== Claudin-3 (Cldn3) in Rattus norvegicus [Q63400] ==

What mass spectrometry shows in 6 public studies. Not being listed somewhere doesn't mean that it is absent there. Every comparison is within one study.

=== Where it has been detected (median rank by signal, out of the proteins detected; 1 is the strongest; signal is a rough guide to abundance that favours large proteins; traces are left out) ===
  prostate [rank 1600 of 3900 (1 study)]
  submandibular gland [rank 2000 of 4700 (1 study)]
  liver [rank 1900 of 2800 (3 studies, 1600 to 2400)]
  cultured neuronal cells [rank 3200 of 6300 (1 study)]